== snx-3, Sorting nexin-3, Neurospora crassa [Q7SH92] ==

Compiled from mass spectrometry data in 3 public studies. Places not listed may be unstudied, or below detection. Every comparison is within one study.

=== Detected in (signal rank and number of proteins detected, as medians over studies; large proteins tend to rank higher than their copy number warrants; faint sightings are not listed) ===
* conidia [#1400 of 3600 (1 study)]
* cultured cells [#1400 of 3200 (2 studies, 1200 to 1700)]
* mycelium [#1800 of 3600 (1 study)]